# Saccharomyces cerevisiae BMT6, 25S rRNA (uridine(2843)-N(3))-methyltransferase

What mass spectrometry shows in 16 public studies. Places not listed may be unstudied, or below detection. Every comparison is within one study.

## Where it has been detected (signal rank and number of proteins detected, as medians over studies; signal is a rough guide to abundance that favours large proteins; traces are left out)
* cultured cells: no. 2300 of 4000 (15 studies, middle half 2000 to 2600)

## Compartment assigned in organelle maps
* cytosol: yeast cells

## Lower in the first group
* tunicamycin (4 h) vs untreated — wild-type Saccharomyces cerevisiae cells grown in SCD medium — 2.2-fold (n=4)
* tunicamycin (4 h) vs untreated, in rpn4 deletion cells — wild-type Saccharomyces cerevisiae cells grown in SCD medium — 2.5-fold (n=4)
* 2 ug/ml tunicamycin (3 h) vs untreated — whole-cell homogenate of Saccharomyces cerevisiae (strain SSY122) cells grown in SCD medium — 2-fold (n=3)